**Fission yeast proteome after 6 h of thiamine-induced slp1 repression compared with cells before treatment [1-304 of 609]**

The strain expresses the APC/C activator slp1 (the fission yeast Cdc20) from the thiamine-repressible p41-nmt1 promoter. Cells were sampled before treatment and after 6 h in 15 µM thiamine, a prolonged metaphase arrest during which many cells undergo cytokinesis without segregating their chromosomes. Thiamine itself also represses the cell's thiamine-biosynthesis genes.

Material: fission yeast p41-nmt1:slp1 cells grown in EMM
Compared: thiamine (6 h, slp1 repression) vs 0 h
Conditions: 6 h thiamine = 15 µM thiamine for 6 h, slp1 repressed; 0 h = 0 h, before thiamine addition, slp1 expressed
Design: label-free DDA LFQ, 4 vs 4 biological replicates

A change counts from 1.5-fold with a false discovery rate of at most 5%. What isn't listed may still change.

Of 2166 proteins tested, 346 were higher and 263 lower in “6 h thiamine” than in “0 h”.

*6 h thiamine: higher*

| gene name | protein name | fold change | consistent replicates |
| --- | --- | --- | --- |
| exg1 | Glucan 1,3-beta-glucosidase 1 | 78x | 4/4 |
| SPAPB1E7.04c | Chitinase-like protein PB1E7.04c | 12x | 4/4 |
| gal1 | Galactokinase | 7.4x | 4/4 |
| gas5 | 1,3-beta-glucanosyltransferase gas5 | 7.1x | 4/4 |
| SPAC1071.09c | Uncharacterized J domain-containing protein SPAC1071.09c | 6.1x | 4/4 |
| SPBC4F6.12 | LIM domain-containing protein C4F6.12 | 5.9x | 4/4 |
| msh6 | DNA mismatch repair protein msh6 | 5.2x | 4/4 |
| mei2 | Meiosis protein mei2 | 5.2x | 4/4 |
| yox1 | MBF complex negative regulatory component yox1 | 5x | 4/4 |
| cdc22 | Ribonucleoside-diphosphate reductase large chain | 5x | 4/4 |
| SPBP23A10.11c | Probable circularly permuted 1,3-beta-glucanase P23A10.11c YJL171C | 4.9x | 4/4 |
| psm3 | Structural maintenance of chromosomes protein 3 | 4.7x | 4/4 |
| SPBC725.03 | Uncharacterized protein C725.03 | 4.7x | 4/4 |
| spm1 | Mitogen-activated protein kinase spm1 | 4.7x | 4/4 |
| ucp10 | UBX domain-containing protein 10 | 4.6x | 2/2 |
| klp8 | Kinesin-like protein 8 | 4.4x | 4/4 |
| oct1 | Mitochondrial intermediate peptidase | 4.3x | 4/4 |
| lsd90 | Protein lsd90 | 4.2x | 4/4 |
| cdc13 | G2/mitotic-specific cyclin cdc13 | 4.2x | 4/4 |
| aah1 | Alpha-amylase 1 | 4.1x | 4/4 |
| cwf2 | Pre-mRNA-splicing factor cwf2 | 3.8x | 4/4 |
| dnf2 | Phospholipid-transporting ATPase dnf2 | 3.8x | 4/4 |
| isp6 | Sexual differentiation process putative subtilase-type proteinase isp6 | 3.7x | 4/4 |
| gpd3 | Glyceraldehyde-3-phosphate dehydrogenase 2 | 3.7x | 4/4 |
| SPAC17G8.02 | Uncharacterized protein C17G8.02 | 3.6x | 4/4 |
| SPCC965.04c | ATP-dependent zinc metalloprotease YME1 homolog | 3.5x | 4/4 |
| fyu1 | Probable UTP--glucose-1-phosphate uridylyltransferase | 3.5x | 4/4 |
| dao1 | D-amino-acid oxidase | 3.4x | 4/4 |
| cdc15 | Cell division control protein 15 | 3.3x | 4/4 |
| vid27 | Vacuolar import and degradation protein 27 | 3.2x | 4/4 |
| SPAC4D7.02c | Phosphatidylglycerol phospholipase C | 3.2x | 4/4 |
| chr4 | Chitin synthase regulatory factor 4 | 3.2x | 4/4 |
| bet1 | Protein transport protein bet1 | 3.1x | 4/4 |
| gas1 | 1,3-beta-glucanosyltransferase gas1 | 3.1x | 4/4 |
| SPAC22F8.05 | Putative alpha,alpha-trehalose-phosphate synthase [UDP-forming] 100 kDa subunit | 3x | 4/4 |
| hsp16 | Heat shock protein 16 | 3x | 4/4 |
| SPBC32F12.10 | Phosphoglucomutase | 3x | 4/4 |
| itr2 | Myo-inositol transporter 2 | 3x | 4/4 |
| ppk14 | Serine/threonine-protein kinase ppk14 | 3x | 4/4 |
| tpp2 | Tripeptidyl-peptidase 2 homolog | 2.9x | 4/4 |
| osh3 | Oxysterol-binding protein homolog C23H4.01c | 2.9x | 4/4 |
| sid2 | Serine/threonine-protein kinase sid2 | 2.8x | 4/4 |
| ssb1 | Replication factor A protein 1 | 2.8x | 4/4 |
| coq8 | Atypical kinase COQ8, mitochondrial | 2.8x | 4/4 |
| hse1 | Class E vacuolar protein-sorting machinery protein hse1 | 2.8x | 4/4 |
| alg1 | Chitobiosyldiphosphodolichol beta-mannosyltransferase | 2.7x | 4/4 |
| psp3 | Subtilase-type proteinase psp3 | 2.7x | 4/4 |
| erg1 | Squalene epoxidase erg1 | 2.7x | 4/4 |
| imp2 | Septation protein imp2 | 2.7x | 4/4 |
| mug33 | Meiotically up-regulated gene 33 protein | 2.6x | 4/4 |
| SPAC1565.02c | Putative Rho GTPase-activating protein C1565.02c | 2.6x | 4/4 |
| eng1 | Primary septum glucan endo-1,3-beta-D-glucosidase | 2.6x | 4/4 |
| hem14 | Protoporphyrinogen oxidase | 2.6x | 4/4 |
| tor2 | Serine/threonine-protein kinase tor2 | 2.6x | 4/4 |
| bgs4 | 1,3-beta-glucan synthase component bgs4 | 2.5x | 4/4 |
| ssa1 | Probable heat shock protein ssa1 | 2.5x | 4/4 |
| ksp1 | Serine/threonine-protein kinase ksp1 | 2.5x | 4/4 |
| bgs1 | 1,3-beta-glucan synthase component bgs1 | 2.5x | 4/4 |
| rhb1 | GTP-binding protein rhb1 | 2.5x | 4/4 |
| ubc8 | Ubiquitin-conjugating enzyme E2 8 | 2.5x | 4/4 |
| SPBC713.09 | Uncharacterized protein C713.09 | 2.5x | 4/4 |
| SPBC2D10.04 | Putative arrestin-related trafficking adapter C2D10.04 | 2.5x | 4/4 |
| cmb1 | Cytosine-containing mismatch-binding protein 1 | 2.4x | 4/4 |
| SPBC119.03 | Probable catechol O-methyltransferase 1 | 2.4x | 4/4 |
| yip5 | Protein YIP5 | 2.4x | 4/4 |
| SPAC1D4.02c | Uncharacterized protein C1D4.02c | 2.4x | 4/4 |
| rpn1302 | Proteasomal ubiquitin receptor ADRM1 homolog rpn1302 | 2.4x | 4/4 |
| SPBC17G9.06c | Putative lysine N-acyltransferase C17G9.06c | 2.4x | 4/4 |
| SPCC330.03c | Uncharacterized heme-binding protein C330.03c | 2.4x | 4/4 |
| SPBC31F10.16 | Uncharacterized protein C31F10.16 | 2.4x | 4/4 |
| rad31 | DNA damage tolerance protein rad31 | 2.3x | 4/4 |
| ppm1 | Leucine carboxyl methyltransferase 1 | 2.3x | 4/4 |
| mac1 | Membrane-anchored protein 1 | 2.3x | 4/4 |
| SPCC736.13 | Uncharacterized oxidoreductase C736.13 | 2.3x | 4/4 |
| SPBC25B2.10 | Universal stress protein A family protein C25B2.10 | 2.3x | 4/4 |
| crd1 | Cardiolipin synthase (CMP-forming) / mitochondrial hydrolase fusion protein | 2.3x | 4/4 |
| pi053 | Probable transcriptional regulatory protein C8D2.12c | 2.3x | 4/4 |
| mug4 | Meiotically up-regulated gene 4 protein | 2.3x | 2/2 |
| psk1 | Serine/threonine-protein kinase psk1 | 2.3x | 4/4 |
| ins1 | INSIG family protein | 2.3x | 2/2 |
| SPBC14F5.13c | Alkaline phosphatase | 2.3x | 4/4 |
| SPBC11C11.06c | Uncharacterized protein C11C11.06c | 2.2x | 4/4 |
| tcg1 | Single-stranded TG1-3 DNA-binding protein | 2.2x | 4/4 |
| get4 | Golgi to ER traffic protein 4 | 2.2x | 4/4 |
| ubx4 | UBX domain-containing protein 4 | 2.2x | 4/4 |
| SPAC644.13c | Protein YIP4 | 2.2x | 4/4 |
| pub1 | E3 ubiquitin-protein ligase pub1 | 2.2x | 4/4 |
| ccr4 | CCR4-Not complex 3'-5'-exoribonuclease subunit Ccr4 | 2.2x | 4/4 |
| SPAC23A1.14c | Uncharacterized trans-sulfuration enzyme C23A1.14c | 2.2x | 4/4 |
| SPCC1223.01 | E3 ubiquitin-protein ligase hel2 | 2.2x | 4/4 |
| SPAC13C5.05c | Phosphoacetylglucosamine mutase 1 | 2.2x | 4/4 |
| rga8 | Rho-GTPase-activating protein 8 | 2.2x | 4/4 |
| SPAC1B3.06c | Uncharacterized methyltransferase C1B3.06c | 2.1x | 4/4 |
| rna14 | mRNA 3'-end-processing protein rna14 | 2.1x | 4/4 |
| SPBC365.01 | CRAL-TRIO domain-containing protein C365.01 | 2.1x | 4/4 |
| csx2 | Protein csx2 | 2.1x | 4/4 |
| ubp6 | Ubiquitin carboxyl-terminal hydrolase 6 | 2.1x | 4/4 |
| SPAC328.01c | Uncharacterized protein C328.01c | 2.1x | 4/4 |
| lcb1 | Serine palmitoyltransferase 1 | 2.1x | 4/4 |
| atp11 | Protein atp11, mitochondrial | 2.1x | 4/4 |
| spc2 | Signal peptidase complex subunit 2 | 2.1x | 4/4 |
| ero12 | ERO1-like protein 2 | 2.1x | 4/4 |
| top1 | DNA topoisomerase 1 | 2.1x | 4/4 |
| dsc3 | DSC E3 ubiquitin ligase complex subunit 3 | 2.1x | 2/2 |
| ppk15 | Serine/threonine-protein kinase ppk15 | 2.1x | 4/4 |
| SPAC2E1P5.03 | Uncharacterized J domain-containing protein C2E1P5.03 | 2.1x | 4/4 |
| cdc123 | Translation initiation factor eIF2 assembly protein | 2.1x | 4/4 |
| rsa4 | Ribosome assembly protein 4 | 2.1x | 4/4 |
| cwf5 | Pre-mRNA-splicing factor cwf5 | 2x | 4/4 |
| tps1 | Alpha,alpha-trehalose-phosphate synthase [UDP-forming] | 2x | 4/4 |
| mug161 | CWF19-like protein mug161 | 2x | 4/4 |
| SPBC12C2.11 | Probable glutamine--fructose-6-phosphate aminotransferase [isomerizing] | 2x | 4/4 |
| SPAC1F7.09c | Probable allantoicase | 2x | 4/4 |
| rpn2 | 26S proteasome regulatory subunit rpn2 | 2x | 4/4 |
| mug87 | Meiotically up-regulated gene 87 protein | 2x | 4/4 |
| gid7 | GID complex subunit 7 | 2x | 4/4 |
| trs31 | Transport protein particle subunit trs31 | 2x | 4/4 |
| cut3 | Structural maintenance of chromosomes protein 4 | 2x | 4/4 |
| gst3 | Glutathione S-transferase 3 | 2x | 4/4 |
| kgd1 | 2-oxoglutarate dehydrogenase, mitochondrial | 2x | 4/4 |
| stm1 | Vacuolar arginine/histidine antiporter stm1 | 2x | 4/4 |
| kin1 | Protein kinase kin1 | 2x | 4/4 |
| rgf3 | Rho1 guanine nucleotide exchange factor 3 | 2x | 3/3 |
| SPCC794.10 | Probable UTP--glucose-1-phosphate uridylyltransferase | 2x | 4/4 |
| pi030 | Uncharacterized protein C691.05c | 2x | 4/4 |
| SPAC644.05c | Probable deoxyuridine 5'-triphosphate nucleotidohydrolase | 2x | 4/4 |
| alg2 | Alpha-1,3/1,6-mannosyltransferase alg2 | 2x | 4/4 |
| ain1 | Alpha-actinin-like protein 1 | 2x | 4/4 |
| SPAC2E11.15 | Uncharacterized protein UNK4,15 | 2x | 4/4 |
| SPBC725.10 | Translocator protein homolog | 2x | 4/4 |
| SPBC2F12.05c | Oxysterol-binding protein homolog C2F12.05c | 2x | 4/4 |
| cfr1 | Cell fusion protein cfr1 | 2x | 4/4 |
| apm3 | AP-3 complex subunit mu | 2x | 4/4 |
| psy1 | Syntaxin-like protein psy1 | 2x | 4/4 |
| SPAC3A11.10c | Uncharacterized dipeptidase C3A11.10c | 2x | 4/4 |
| rpn6 | Probable 26S proteasome regulatory subunit rpn6 | 2x | 4/4 |
| dbp2 | ATP-dependent RNA helicase dbp2 | 1.9x | 4/4 |
| SPAC12G12.07c | Uncharacterized protein C12G12.07c | 1.9x | 4/4 |
| dak1 | Dihydroxyacetone kinase 1 | 1.9x | 4/4 |
| csh3 | Protein csh3 | 1.9x | 4/4 |
| alp11 | Cell polarity protein alp11 | 1.9x | 4/4 |
| ntp1 | Cytosolic neutral trehalase | 1.9x | 4/4 |
| gto2 | Glutathione S-transferase omega-like 2 | 1.9x | 4/4 |
| SPAC17C9.06 | SAM50-like protein SPAC17C9.06 | 1.9x | 4/4 |

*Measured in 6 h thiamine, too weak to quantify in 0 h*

| gene name | protein | replicates detected |
| --- | --- | --- |
| sgm1 | Protein sgm1 | 4/4 |
| SPAC6G10.03c | Probable cardiolipin-specific deacylase 1, mitochondrial | 4/4 |
| sec15 | Exocyst complex component sec15 | 4/4 |
| prp45 | Pre-mRNA-processing protein 45 | 4/4 |
| SPAC343.17c | Uncharacterized WD repeat-containing protein C343.17c | 4/4 |
| mug147 | Meiotically up-regulated gene 147 protein | 4/4 |
| ppc89 | Spindle pole body protein ppc89 | 4/4 |
| oxr1 | Oxidation resistance protein 1 | 4/4 |
| SPAC5H10.09c | Probable 3-methyl-2-oxobutanoate hydroxymethyltransferase | 4/4 |
| alg13 | UDP-N-acetylglucosamine transferase subunit alg13 | 4/4 |
| SPCC63.05 | Uncharacterized protein C63.05 | 4/4 |
| SPAC24H6.08 | Uncharacterized protein C24H6.08 | 4/4 |
| prp31 | Pre-mRNA-processing factor 31 | 4/4 |
| rho5 | GTP-binding protein rho5 | 4/4 |
| SPBC31F10.17c | Uncharacterized protein C31F10.17c | 4/4 |

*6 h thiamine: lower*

| gene | name | fold change | consistent replicates |
| --- | --- | --- | --- |
| nmt1 | 4-amino-5-hydroxymethyl-2-methylpyrimidine phosphate synthase | 9.2x | 4/4 |
| SPBC8E4.01c | Putative inorganic phosphate transporter C8E4.01c | 7.9x | 4/4 |
| thi2 | Thiamine thiazole synthase | 6.1x | 4/4 |
| thi9 | Thiamine transporter thi9 | 5.7x | 4/4 |
| SPCC794.03 | Uncharacterized amino-acid permease C794.03 | 5.1x | 4/4 |
| SPBC530.07c | Uncharacterized protein C530.07c | 4.9x | 4/4 |
| vht1 | Vitamin H transporter 1 | 4.9x | 4/4 |
| SPBC1105.01 | Uncharacterized protein C1105.01 | 4.2x | 4/4 |
| pho4 | Thiamine-repressible acid phosphatase pho4 | 4x | 4/4 |
| ubp12 | Probable ubiquitin carboxyl-terminal hydrolase 12 | 3.9x | 4/4 |
| SPBC83.13 | Uncharacterized mitochondrial carrier C83.13 | 3.5x | 4/4 |
| SPCC417.16 | NADH dehydrogenase [ubiquinone] 1 alpha subcomplex subunit 4 homolog | 3.4x | 2/2 |
| grx1 | Glutaredoxin-1 | 3.4x | 4/4 |
| byr3 | Cellular nucleic acid-binding protein homolog | 3.2x | 4/4 |
| nup60 | Nucleoporin nup60 | 3.2x | 4/4 |
| SPBC21B10.08c | Uncharacterized protein C21B10.08c | 3.2x | 4/4 |
| hem1 | 5-aminolevulinate synthase, mitochondrial | 3.1x | 4/4 |
| pho1 | Acid phosphatase | 3x | 4/4 |
| tam13 | Uncharacterized protein tam13 | 2.9x | 4/4 |
| gas2 | 1,3-beta-glucanosyltransferase gas2 | 2.9x | 4/4 |
| gcv3 | Putative glycine cleavage system H protein, mitochondrial | 2.8x | 2/2 |
| spd2 | S-phase delaying protein 2 | 2.8x | 2/2 |
| imp4 | U3 small nucleolar ribonucleoprotein protein imp4 | 2.8x | 4/4 |
| SPBP8B7.18c | Putative hydroxymethylpyrimidine/phosphomethylpyrimidine kinase 2 | 2.8x | 4/4 |
| SPBC1539.06 | Putative acyl-CoA-binding protein | 2.8x | 4/4 |
| snf21 | Chromatin structure-remodeling complex subunit snf21 | 2.8x | 4/4 |
| cox20 | Cytochrome c oxidase assembly protein cox20, mitochondrial | 2.7x | 4/4 |
| hom2 | Aspartate-semialdehyde dehydrogenase | 2.6x | 4/4 |
| lsm7 | LSM complex subunit lsm7 | 2.6x | 4/4 |
| isp7 | Sexual differentiation process protein isp7 | 2.6x | 4/4 |
| hht1/hht3 | Histone H3.1/H3.2 | 2.5x | 4/4 |
| spe1 | Ornithine decarboxylase | 2.5x | 4/4 |
| SPAC9E9.15 | Uncharacterized protein C9E9.15 | 2.5x | 2/2 |
| utp20 | U3 small nucleolar RNA-associated protein 20 | 2.5x | 4/4 |
| str1 | Siderophore iron transporter 1 | 2.5x | 4/4 |
| nup124 | Nucleoporin nup124 | 2.5x | 4/4 |
| nup45 | Nucleoporin nup45 | 2.4x | 4/4 |
| SPBC3B8.09 | Uncharacterized protein C3B8.09 | 2.4x | 4/4 |
| SPCC162.03 | Uncharacterized oxidoreductase C162.03 | 2.4x | 4/4 |
| SPAC11D3.04c | Uncharacterized protein C11D3.04c | 2.4x | 4/4 |
| thi4 | Probable thiamine biosynthetic bifunctional enzyme | 2.4x | 4/4 |
| mri1 | Methylthioribose-1-phosphate isomerase | 2.4x | 4/4 |
| rrt2 | Diphthine methyltransferase | 2.3x | 2/2 |
| cpd1 | tRNA (adenine(58)-N(1))-methyltransferase catalytic subunit trm61 | 2.3x | 4/4 |
| snu13 | 13 kDa ribonucleoprotein-associated protein | 2.3x | 4/4 |
| pmp20 | Peroxisomal membrane associated protein 20 | 2.3x | 4/4 |
| rpp102 | Large ribosomal subunit protein P1B | 2.3x | 4/4 |
| rpp103 | Large ribosomal subunit protein P1C | 2.3x | 4/4 |
| mmf1 | Protein mmf1, mitochondrial | 2.3x | 4/4 |
| sdo1 | Ribosome maturation protein sdo1 | 2.2x | 4/4 |
| rpb8 | DNA-directed RNA polymerases I, II, and III subunit RPABC3 | 2.2x | 4/4 |
| SPBC1604.04 | Uncharacterized mitochondrial carrier C1604.04 | 2.2x | 4/4 |
| SPBC56F2.08c | Pumilio domain-containing protein C56F2.08c | 2.2x | 4/4 |
| SPAC1093.02 | Probable pyridoxamine 5'-phosphate oxidase | 2.2x | 4/4 |
| nup61 | Nucleoporin nup61 | 2.2x | 4/4 |
| SPAC24C9.02c | Putative holocytochrome-c1 synthase | 2.2x | 3/3 |
| SPAC23H3.15c | Uncharacterized protein C23H3.15c | 2.1x | 4/4 |
| rrp40 | Exosome complex component rrp40 | 2.1x | 4/4 |
| mug134 | mRNA stability protein mug134 | 2.1x | 4/4 |
| spp42 | Pre-mRNA-splicing factor spp42 | 2.1x | 4/4 |
| hem3 | Porphobilinogen deaminase | 2.1x | 4/4 |
| gpm1 | Phosphoglycerate mutase | 2.1x | 4/4 |
| rpl2502 | Large ribosomal subunit protein uL23B | 2.1x | 4/4 |
| SPCC162.02c | Uncharacterized protein C162.02c | 2.1x | 4/4 |
| snz1 | Probable pyridoxal 5'-phosphate synthase subunit PDX1 | 2.1x | 4/4 |
| rrb1 | Ribosome assembly protein rrb1 | 2.1x | 4/4 |
| SPAC521.03 | NADP-dependent 3-hydroxy acid dehydrogenase | 2.1x | 4/4 |
| mxr1 | Probable peptide methionine sulfoxide reductase | 2.1x | 4/4 |
| SPAC11D3.02c | UPF0039 protein C11D3.02c | 2.1x | 4/4 |
| msa1 | Multicopy suppressor of sporulation protein msa1 | 2.1x | 2/2 |
| SPAC4C5.01 | Uncharacterized protein C4C5.01 | 2.1x | 4/4 |
| sdc1 | Set1 complex component sdc1 | 2.1x | 4/4 |
| SPAC23G3.12c | PDZ domain-containing protein C23G3.12c | 2x | 4/4 |
| tom7 | Mitochondrial import receptor subunit tom7 | 2x | 3/3 |
| ppk3 | Protein kinase domain-containing protein ppk3 | 2x | 4/4 |
| rds1 | Protein rds1 | 2x | 4/4 |
| leu1 | 3-isopropylmalate dehydrogenase | 2x | 4/4 |
| SPAC25B8.12c | Uncharacterized hydrolase C25B8.12c | 2x | 4/4 |
| hta1/hta2 | Histone H2A-alpha | 2x | 4/4 |
| rps1202 | Small ribosomal subunit protein eS12B | 2x | 4/4 |
| plb2 | Probable lysophospholipase 2 | 2x | 4/4 |
| rpb11 | DNA-directed RNA polymerase II subunit RPB11 | 2x | 4/4 |
| ure1 | Urease | 2x | 4/4 |
| ubc13 | Ubiquitin-conjugating enzyme E2 13 | 2x | 4/4 |
| SPCC830.10 | Inosine triphosphate pyrophosphatase | 2x | 4/4 |
| hhf1 | Histone H4 | 2x | 4/4 |
| ckb1 | Casein kinase II subunit beta | 2x | 4/4 |
| SPCC663.13c | Uncharacterized N-acetyltransferase C663.13c | 2x | 4/4 |
| rpl102 | Large ribosomal subunit protein uL1A | 2x | 4/4 |
| qcr7 | Cytochrome b-c1 complex subunit 7 | 2x | 4/4 |
| SPCC1672.11c | Probable cation-transporting ATPase C1672.11c | 2x | 3/3 |
| rps21 | Small ribosomal subunit protein eS21 | 2x | 4/4 |
| SPBC146.08c | S1-like domain-containing protein C146.08c | 2x | 4/4 |
| ssr4 | SWI/SNF and RSC complexes subunit ssr4 | 2x | 4/4 |
| suc1 | Cyclin-dependent kinases regulatory subunit | 2x | 4/4 |
| bio2 | Biotin synthase | 1.9x | 4/4 |
| pdc101 | Probable pyruvate decarboxylase Pdc101 | 1.9x | 4/4 |
| nop58 | Nucleolar protein 58 | 1.9x | 4/4 |
| mae2 | NAD-dependent malic enzyme | 1.9x | 4/4 |
| fip1 | Plasma membrane iron permease | 1.9x | 4/4 |
| SPAC23C4.09c | Uncharacterized protein C23C4.09c | 1.9x | 4/4 |
| ade1 | Bifunctional purine biosynthetic protein ADE1 | 1.9x | 4/4 |
| npp106 | Nucleoporin npp106 | 1.9x | 4/4 |
| SPBC725.01 | Aspartate aminotransferase, mitochondrial | 1.9x | 4/4 |
| trm112 | Multifunctional methyltransferase subunit trm112 | 1.9x | 4/4 |
| SPAC26F1.07 | Uncharacterized oxidoreductase C26F1.07 | 1.9x | 4/4 |
| alt1 | Putative alanine aminotransferase | 1.9x | 4/4 |
| aat2 | Aspartate aminotransferase, cytoplasmic | 1.9x | 4/4 |
| hdd1 | 5'-deoxynucleotidase hdd1 | 1.9x | 4/4 |
| ura4 | Orotidine 5'-phosphate decarboxylase | 1.9x | 4/4 |
| SPAC869.05c | Probable sulfate permease C869.05c | 1.9x | 4/4 |
| bud23 | 18S rRNA (guanine-N(7))-methyltransferase bud23 | 1.9x | 4/4 |
| SPBC2A9.02 | Uncharacterized protein C2A9.02 | 1.9x | 2/2 |
| amt1 | Ammonium transporter 1 | 1.9x | 2/2 |
| pdp2 | PWWP domain-containing protein2 | 1.9x | 4/4 |
| tnr3 | Thiamine pyrophosphokinase | 1.9x | 4/4 |
| SPAC977.12 | Probable L-asparaginase 2 | 1.9x | 4/4 |
| SPCC794.11c | ENTH domain-containing protein C794.11c | 1.9x | 4/4 |
| thr1 | Homoserine kinase | 1.9x | 4/4 |
| met17 | Homocysteine synthase | 1.9x | 4/4 |
| qcr10 | Cytochrome b-c1 complex subunit 10 | 1.8x | 4/4 |
| sap1 | Switch-activating protein 1 | 1.8x | 4/4 |
| ams1 | Alpha-mannosidase | 1.8x | 4/4 |
| pam18 | Mitochondrial import inner membrane translocase subunit tim14 | 1.8x | 4/4 |
| nup184 | Nucleoporin nup184 | 1.8x | 3/3 |
| mvd1 | Diphosphomevalonate decarboxylase | 1.8x | 4/4 |
| SPBC3D6.12 | Uncharacterized WD repeat-containing protein C3D6.12 | 1.8x | 4/4 |
| SPCC1223.14 | Chorismate synthase | 1.8x | 4/4 |
| grn1 | GTPase grn1 | 1.8x | 4/4 |
| adk1 | Adenylate kinase | 1.8x | 4/4 |
| ubp14 | Ubiquitin carboxyl-terminal hydrolase 14 | 1.8x | 4/4 |
| pro3 | Pyrroline-5-carboxylate reductase | 1.8x | 4/4 |
| pho2 | 4-nitrophenylphosphatase | 1.8x | 4/4 |
| met16 | Probable phosphoadenosine phosphosulfate reductase | 1.8x | 4/4 |
| tim8 | Mitochondrial import inner membrane translocase subunit tim8 | 1.8x | 4/4 |
| SPAC11D3.14c | Uncharacterized protein C11D3.14c | 1.8x | 4/4 |
| mdn1 | Midasin | 1.8x | 4/4 |
| met14 | Adenylyl-sulfate kinase | 1.8x | 4/4 |
| cut11 | Nuclear envelope protein ndc1 | 1.8x | 3/3 |
| ppa1 | Inorganic pyrophosphatase | 1.8x | 4/4 |
| lsm3 | LSM complex subunit lsm3 | 1.8x | 4/4 |
| rpb6 | DNA-directed RNA polymerases I, II, and III subunit RPABC2 | 1.8x | 4/4 |
| pvg1 | Pyruvyl transferase 1 | 1.8x | 4/4 |
| grx5 | Monothiol glutaredoxin-5, mitochondrial | 1.8x | 4/4 |

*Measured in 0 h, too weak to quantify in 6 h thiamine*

| gene name | protein name | replicates detected |
| --- | --- | --- |
| SPCPB1C11.03 | Uncharacterized transporter PB1C11.03 | 4/4 |

The increases centre on cell-wall and septum remodelling (exg1, gas5, a chitinase-like protein and a circularly permuted glucanase), cyclin B (cdc13) and cdc15. The exocyst subunit sec15 was detected only in treated cells. Histones are broadly lower, and the strongest decreases are thiamine-repressed proteins such as nmt1, thi2, thi9 and pho4, which respond to the vitamin rather than to the arrest.